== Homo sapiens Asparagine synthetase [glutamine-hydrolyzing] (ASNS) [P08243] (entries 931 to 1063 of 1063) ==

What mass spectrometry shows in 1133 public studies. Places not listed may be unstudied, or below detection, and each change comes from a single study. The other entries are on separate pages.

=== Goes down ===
  human NGN3-inducible iPSC-derived neurons (NGN3m line) differentiated in culture; day 3 vs day 0 of doxycycline-induced NGN3 differentiation: 3.3-fold (n=3)
  human NGN3-inducible iPSC-derived neurons (NGN3m line) differentiated in culture; day 5 vs day 0 of doxycycline-induced NGN3 differentiation: 2.7-fold (n=3)
  human iPSC-derived (KOLF2.1J) neurons differentiated for 21 days; H1N1 (MOI 5, 5 days) vs mock infection: 2-fold (n=3)
  human iPSC-derived (KOLF2.1J) neurons differentiated for 21 days; HSV-1 (MOI 0.1, 5 days) vs mock infection: 2.2-fold (n=3)
  human iPSC-derived (KOLF2.1J) neurons differentiated for 21 days; HSV-1 (MOI 1, 5 days) vs mock infection: 2.2-fold (n=3)
  human iPSC-derived (KOLF2.1J) neurons differentiated for 21 days; HSV-1 (MOI 5, 5 days) vs mock infection: 2.2-fold (n=3)
  human Ff-I01 iPSCs differentiated into hepatocyte-like cells in 2D culture; day 4 of differentiation vs day 0 iPSCs: 1.5-fold (n=2)
  human Ff-I01 iPSCs differentiated into hepatocyte-like cells in 2D culture; day 7 of differentiation vs day 0 iPSCs: 2.8-fold (n=3)
  human Ff-I01 iPSCs differentiated into hepatocyte-like cells in 2D culture; day 9 of differentiation vs day 0 iPSCs: 5-fold (n=3)
  human Ff-I01 iPSCs differentiated into hepatocyte-like cells in 2D culture; day 11 of differentiation vs day 0 iPSCs: 11-fold (n=3); this study has 3 more such comparisons
  human jejunal enteroids derived from adult stem cells; basal-out suspension culture vs Matrigel culture, both in differentiation medium for 6 days: 2.2-fold (n=4)
  human jejunal enteroids derived from adult stem cells; apical-out suspension culture vs Matrigel culture, both in differentiation medium for 6 days: 2.3-fold (n=4)
  human KGN granulosa tumor cells; 50 µM forskolin (24 h) vs ethanol solvent control: 2-fold (n=3)
  immortalized human KM155C25 skeletal muscle satellite cells; differentiation day 1 (24 h) vs proliferating myoblasts (day -1): 1.5-fold (n=3)
  immortalized human KM155C25 skeletal muscle satellite cells; differentiation day 2 (48 h) vs proliferating myoblasts (day -1): 1.5-fold (n=3)
  formalin-fixed paraffin-embedded liver tissue from patients with hepatocellular carcinoma; lymphocyte-rich hepatocellular carcinoma vs adjacent normal tissue: 1.9-fold (n=13)
  human LNCaP cells grown in charcoal-stripped serum medium; 10 nM R1881 vs ethanol vehicle: 1.8-fold (n=3)
  human LUHMES cells differentiated towards neurons in culture; day 15 of differentiation vs day 0, wild type: 3.3-fold (n=3)
  human MCF10A cells; TGF-β1 (10 days) vs untreated: 1.8-fold (n=2)
  human MCF-7 breast cancer cells FACS-sorted from 3D spheroids; co-culture with neural progenitor cells vs spheroids alone: 3.6-fold (n=4)
  human MDA-MB-231 breast cancer cells; palbociclib (7 days) vs DMSO, in serum-containing medium: 2.4-fold (n=2)
  human MDA-MB-231 breast cancer cells; palbociclib (7 days) vs DMSO, serum-free medium for the last 24 h: 2.6-fold (n=3)
  serum-free culture medium of human MDA-MB-231 breast cancer cells; palbociclib (7 days) vs DMSO: 2-fold (n=3)
  human MDA-MB-231 breast cancer cells; actinomycin D (18 h) vs untreated: 1.8-fold (n=5)
  human MDA-MB-231 breast cancer cells; CX-5461 (18 h) vs untreated: 2.2-fold (n=5)
  human MDA-MB-231 breast cancer cells; BMH-21 (18 h) vs untreated: 2.2-fold (n=5)
  human MDA-MB-231 triple-negative breast cancer cells; radioresistant vs parental (radiosensitive): 2.8-fold (n=3)
  human MEG-01 megakaryoblastic cells; wild-type FLI1 overexpression vs empty vector: 1.7-fold (n=4)
  Mel-167 circulating melanoma tumor cell line with doxycycline-inducible CTTN shRNA; doxycycline-induced CTTN knockdown vs uninduced: 1.6-fold (n=3)
  human MEL202 uveal melanoma cells with SF3B1 R625G mutation; talazoparib (50 nM, 48 h) vs DMSO: 1.5-fold (n=3)
  human MHH-ES-1 Ewing sarcoma cells with doxycycline-inducible EWSR1-FLI1 shRNA; doxycycline-induced EWSR1-FLI1 knockdown vs untreated: 1.6-fold (n=3)
  human MKL-1 Merkel cell carcinoma cells; TA shRNA knockdown vs wild type (10 days): 1.7-fold (n=3)
  human MOLM-14 acute myeloid leukemia cells; 100 nM crenolanib vs DMSO control: 1.8-fold (n=3)
  human MOLM-14 acute myeloid leukemia cells; crenolanib plus HPI-1 combination vs DMSO control: 2.3-fold (n=3)
  human NB1 neuroblastoma cells; ALKAL2 with lorlatinib vs ALKAL2 alone, 24 h: 2.7-fold (n=2)
  neural progenitor cells differentiated from human induced pluripotent stem cells vs human induced pluripotent stem cells; neural progenitor cells vs pluripotent stem cells: 6.7-fold (n=6)
  3D neural stem cell spheroids derived from human SBAD2 iPSCs by neural induction vs human SBAD2 induced pluripotent stem cells; day 21 neural stem cells vs day 0 iPSCs: 3.3-fold (n=5)
  human high-grade serous ovarian cancer cells; MEK inhibitor (72 h) vs DMSO: 1.7-fold (n=3)
  human PANC-1 pancreatic cancer cells; RMC-7977 (168 h) vs DMSO: 1.9-fold (n=3)
  formalin-fixed paraffin-embedded pancreas tissue from people; acinar cell carcinoma vs normal: 7-fold (n=9)
  formalin-fixed paraffin-embedded pancreas tissue from people; pancreatoblastoma vs normal: 13-fold (n=9)
  formalin-fixed paraffin-embedded pancreas tissue from people; pancreatic ductal adenocarcinoma vs normal: 29-fold (n=9)
  human pancreatic ductal adenocarcinoma cells; sotorasib (3 days) vs DMSO: 1.5-fold (n=3)
  human PaTu-8902 pancreatic cancer cells; 5 uM brequinar (24 h) vs DMSO: 1.4-fold (n=3)
  human PaTu-8902 pancreatic cancer cells; 500 nM brequinar (7 days) vs DMSO: 3.6-fold (n=3)
  human PaTu-8902 pancreatic cancer cells; 5 uM brequinar (7 days) vs DMSO: 3.5-fold (n=3)
  human PaTu-8988T pancreatic cancer cells; 500 nM brequinar (24 h) vs DMSO: 1.6-fold (n=3)
  human PaTu-8988T pancreatic cancer cells; 5 uM brequinar (24 h) vs DMSO: 1.7-fold (n=3)
  bioprinted 3D vascularized placenta barrier tissue models made from primary human trophoblasts and stroma cells; late-stage vs early-stage model: 2.8-fold (n=3)
  human ReNcell neural stem cells differentiated into neurons; day 3 vs day 0 of neuronal induction, 2D culture: 2.2-fold (n=2)
  human ReNcell neural stem cells differentiated into neurons; day 8 vs day 0 of neuronal induction, 2D culture: 2.8-fold (n=2)
  human ReNcell neural stem cells differentiated into neurons; day 18 vs day 0 of neuronal induction, 2D culture: 2.1-fold (n=2)
  human ReNcell neural stem cells differentiated into neurons; day 3 vs day 0 of neuronal induction, 3D culture: 1.4-fold (n=2)
  human RPE1 cells arrested in G1 with palbociclib; palbociclib 6 days vs 2 days: 1.8-fold (n=3)
  human RPE1 cells arrested in G1 with palbociclib; palbociclib alone (enlarged) vs palbociclib plus Torin1 for 6 days: 1.4-fold (n=3)
  human RPE1 cells arrested in G1 with palbociclib; enlarged cells vs contact-inhibited cells, both in palbociclib for 6 days: 2.8-fold (n=3)
  human SH-SY5Y neuroblastoma cells; retinoic acid (7 days) vs vehicle: 1.7-fold (n=3)
  human SH-SY5Y neuroblastoma cells; differentiated vs undifferentiated, wild type: 2.5-fold (n=3)
  human SH-SY5Y neuroblastoma cells; retinoic acid in 10% FBS for 6 days vs undifferentiated: 3.5-fold (n=3)
  human SH-SY5Y neuroblastoma cells; retinoic acid then retinoic acid plus TPA in 10% FBS for 6 days vs undifferentiated: 2.3-fold (n=3)
  human SH-SY5Y neuroblastoma cells; retinoic acid in 3% FBS for 6 days vs undifferentiated: 3.8-fold (n=3)
  human SH-SY5Y neuroblastoma cells; retinoic acid then retinoic acid plus TPA in 3% FBS for 6 days vs undifferentiated: 2.9-fold (n=3)
  human SK-HEP-1 hepatocellular carcinoma cells; 3D culture vs 2D culture: 2.7-fold (n=4)
  human pluripotent stem cells differentiating into cerebral organoids; 1 day vs 0 min of differentiation: 1.4-fold (n=4)
  human pluripotent stem cells differentiating into cerebral organoids; 4 days vs 0 min of differentiation: 1.7-fold (n=4)
  human SUM159 breast cancer cells; MZ1-resistant vs parental: 2.3-fold (n=4)
  human SW1222 colorectal cancer cells; acidic pH 6.4 vs pH 7.4, both in hypoxia: 1.6-fold (n=3)
  human TC-32 Ewing sarcoma cells with doxycycline-inducible EWSR1-FLI1 shRNA; doxycycline-induced EWSR1-FLI1 knockdown vs untreated: 1.6-fold (n=3)
  PMA-differentiated human THP-1 macrophages vs human THP-1 cells; PMA-differentiated M0 macrophages vs undifferentiated THP-1 monocytes: 4.1-fold (n=3)
  human TIG-3 diploid fibroblasts and derived cell lines; hTERT and SV40 T antigen immortalization vs parental cells: 1.6-fold (n=4)
  human U251 glioblastoma cells; 10 µM L41 (72 h) vs untreated: 1.6-fold (n=3)
  extracellular vesicles from human U266 multiple myeloma cells vs extracellular vesicles from human MM.1s multiple myeloma cells; U266 EVs vs MM.1s EVs: 10-fold (n=3)
  human U937 promonocytic cells; prostratin vs untreated: 1.4-fold (n=3)
  human UM-Chor1 chordoma cells expressing Cas9; TBXT-inhibiting DARPin D4 vs control DARPin E3_5, both with non-targeting sgRNA: 1.5-fold (n=3)
  human WaGa Merkel cell carcinoma cells; TA shRNA knockdown vs no knockdown, both with doxycycline for 9 days: 2-fold (n=3)

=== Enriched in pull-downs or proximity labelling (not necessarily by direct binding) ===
  anti-FLAG pull-downs from human 293 cells transfected with FLAG-AK2 vs anti-FLAG pull-downs from human 293 cells transfected with empty vector; FLAG-AK2 pull-down vs empty vector pull-down, both SDA crosslinked in cells: 2.3-fold (n=3)
  streptavidin pull-downs of mitochondrial fractions from human cultured cells expressing TurboID (BF) fusions; NDUFA9 pull-down vs mitochondrial-targeted control, empty vector, DMSO: 2.6-fold (n=3)
  streptavidin pull-downs of mitochondrial fractions from human cultured cells expressing TurboID (BF) fusions; ATP5A pull-down vs mitochondrial-targeted control, empty vector, DMSO: 3.1-fold (n=3)
  anti-Strep pull-downs from human HEK293 Flp-In T-REx cells inducibly expressing SH-tagged bait; SH-SZT2 pull-down (starved) vs SH-GFP pull-down: 15-fold (n=6)
  APEX2 proximity-labelling streptavidin pull-downs from human HEK293 Flp-In T-REx cells; APEX2-ULK1 vs APEX2 alone, both with non-targeting siRNA: 3.4-fold (n=3)
  APEX2 proximity-labelling streptavidin pull-downs from human HEK293 Flp-In T-REx cells; APEX2-ULK1 vs APEX2 alone, both with FIP200 siRNA: 3.3-fold (n=3)
  anti-HA immunoprecipitates from human HEK293 Flp-In T-REx FAM136A knockout cells grown on glucose; HA-CCDC127 pull-down vs mock, both in FAM136A knockout cells: 2-fold (n=4)
  Strep affinity pull-downs from human HEK293T cells; TwinStrep-AMPK alpha1 pull-down vs vector control pull-down: 4.2-fold (n=3)
  anti-FLAG pull-downs from human HEK293T cells; FLAG-SCRIB pull-down vs control pull-down: quantified only in SCRIB bait (n=9)
  human 293T cells expressing APEX2 alone or APEX2-tagged ER exit site components; APEX2-SEC12 vs APEX2 alone, in parental cells: 3.5-fold (n=4)
  human 293T cells expressing APEX2 alone or APEX2-tagged ER exit site components; APEX2-SEC13 vs APEX2 alone, in parental cells: 2.8-fold (n=4)
  human 293T cells expressing APEX2 alone or APEX2-tagged ER exit site components; APEX2-SEC23B vs APEX2 alone, in parental cells: 2.7-fold (n=4)
  human 293T cells expressing APEX2 alone or APEX2-tagged ER exit site components; APEX2-SEC24A vs APEX2 alone, in parental cells: 2.4-fold (n=4)
  acyl-biotin exchange pull-downs from human HEK293T cells; with hydroxylamine vs without hydroxylamine: 5.1-fold (n=2)
  streptavidin pull-downs of APEX2-biotinylated proteins from human HEK293T cells; lysosomal APEX2 (LAMP1) vs cytosolic APEX2 (NES): 2.5-fold (n=3)
  anti-Flag pull-downs from human HEK293T cells; Flag-p62 pull-down vs empty vector pull-down: 12-fold (n=3)
  Strep-Tactin pull-downs from human HEK293T cells; AKAP2 pull-down vs empty vector pull-down: 3.6-fold (n=3)
  avidin pull-downs of clicked proteomes from human MDA-MB-468 breast cancer cells; STA-181 probe vs DMSO: 2.2-fold (n=4)
  APEX2 proximity-labelling streptavidin pull-downs from human U2OS Flp-In T-REx cells expressing mitochondria-anchored FRB-FIS1; APEX2-ULK1 wild type vs APEX2 alone, both tethered to mitochondria: 3.5-fold (n=3)

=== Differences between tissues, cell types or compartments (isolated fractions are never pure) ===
  Homo sapiens; embryonal carcinoma cells vs foreskin fibroblasts: 10-fold higher (n=3)
  Homo sapiens CD4+ T cells; nucleus vs cytosol, resting cells: 3.9-fold lower (n=3)
  Homo sapiens CD4+ T cells; membrane/organelle fraction vs cytosol, resting cells: 3.5-fold lower (n=3)
  Homo sapiens cultured cells; nucleus vs cytoplasm in mock-infected cells: 14-fold lower (n=4)
  Homo sapiens; embryonic stem cells vs foreskin fibroblasts: 3.3-fold higher (n=3)
  Homo sapiens; fibroblasts vs embryonic stem cells: 4.9-fold lower (n=3)
  Homo sapiens; foreskin fibroblasts vs H9 embryonic stem cells: 1.6-fold lower (n=3)
  Homo sapiens foreskin fibroblasts; nuclear vs cytoplasmic fraction, mock-infected: 5.2-fold lower (n=3)
  Homo sapiens; HCT116 vs HCT15 cells, both with BSA vehicle: 2.2-fold higher (n=6)
  Homo sapiens HEK293F cells; nuclear fraction vs cytoplasmic fraction: 4.9-fold lower (n=4)
  human HEK293T cells expressing cleavable epitope-tagged REEP5; microsomes vs cell lysate: 1.5-fold lower (n=3)
  human HEK293T cells expressing cleavable epitope-tagged SEC61b; microsomes vs cell lysate: 1.6-fold lower (n=3)
  Homo sapiens; hepatic stellate cells vs hepatocytes: quantified only in Stellate cells (n=3)
  Homo sapiens; HepG2 cells vs PH5CH hepatocytes: 3.1-fold higher (n=3)
  Homo sapiens; HLE cells vs PH5CH hepatocytes: 2-fold higher (n=3)
  Homo sapiens; Huh-7 Lunet hepatoma cells vs HEK293 cells: 4.5-fold lower (n=4)
  Homo sapiens; HUVECs vs iPSCs: 7.9-fold lower (n=3)
  Homo sapiens; KURAMOCHI vs OVSAHO cells: 20-fold lower (n=6)
  Homo sapiens; KURAMOCHI vs NIHOVCAR3 cells: 21-fold lower (n=6)
  Homo sapiens; KURAMOCHI vs CAOV3 cells: 31-fold lower (n=6)
  sorted cells of the IDH1-mutant astrocytoma-derived line LGG275 after growth factor withdrawal; CD44-negative GLAST-negative oligodendrocyte-like cells vs CD44-positive GLAST-positive astrocyte-like cells: 2.7-fold lower (n=3)
  Homo sapiens; MCF-7 vs HEK293 cells: 2.4-fold lower (n=3)
  extracellular vesicles from human MDA-MB-231 breast cancer cells; MoVes vs small EVs: 5.6-fold lower (n=3)
  human neural stem cells; nucleus vs whole cell input: 2.3-fold lower (n=4)
  human neural stem cells; nucleus vs cytosol: 2.8-fold lower (n=4)
  Homo sapiens; PC3 vs 22RV1 cells, both vehicle controls in full medium: 1.9-fold lower (n=2)
  human SW480 colorectal cancer cells; small extracellular vesicles vs cell lysate: 5-fold higher (n=3)
  human SW480 colorectal cancer cells; large extracellular vesicles vs cell lysate: 5.3-fold higher (n=3)
  human SW480 colorectal cancer cells; small membrane-bound remnants vs cell lysate: 8.6-fold higher (n=3)
  human SW620 colorectal cancer cells; large extracellular vesicles vs cell lysate: 1.8-fold higher (n=3)
  human SW620 colorectal cancer cells; small membrane-bound remnants vs cell lysate: 3.1-fold higher (n=3)
  Homo sapiens; fibroblast-like synoviocytes vs mesenchymal stromal cells: 8.7-fold lower (n=5)

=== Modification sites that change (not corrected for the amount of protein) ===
  K168 acetylation (P08243): human HAP1 cells; MS-275 (3 µM, 24 h) vs untreated: 1.4-fold higher (n=3)
  K203 ubiquitylation (GlyGly on lysine) (P08243): left atrial appendage tissue of patients undergoing cardiac valve surgery; atrial fibrillation vs sinus rhythm: 1.6-fold lower (n=3)
  K244 ubiquitination (GlyGly-Lys) (P08243): human A549-ACE2 cells; SARS-CoV-2 infection (24 h) vs mock: 2.3-fold higher (n=4)
  K244 acetylation (P08243): human HAP1 cells; HDAC2 knockout with catalytically inactive HDAC2 vs wild type: 1.9-fold lower (n=3)
  K385 acetylation (P08243): human HAP1 cells; MS-275 (3 µM, 24 h) vs untreated: 1.5-fold higher (n=3)
  K478 ubiquitination (diGly remnant on lysine) (P08243): human SH-SY5Y cells; CCNF knockout vs wild type: 1.6-fold lower (n=4)
  K83 acetylation (P08243): human HAP1 cells; HDAC2 knockout with catalytically inactive HDAC2 vs wild type: 1.6-fold lower (n=3)